# LOC100807451 (D-fructose-1,6-bisphosphate 1-phosphohydrolase) in Glycine max [A0A0R4J5J8]

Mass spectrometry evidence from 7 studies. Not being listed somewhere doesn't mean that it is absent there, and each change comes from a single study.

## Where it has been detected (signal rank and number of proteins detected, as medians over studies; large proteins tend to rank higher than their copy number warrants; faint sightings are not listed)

leaf — no. 520 of 1800 (4 studies, 250 to 670)
leaf (Glycine max with Tetranychus urticae) — no. 460 of 840 (1 study)
seed — no. 1000 of 3500 (1 study)
alternative protein food — no. 2100 of 4300 (1 study)
root — no. 3700 of 5500 (1 study)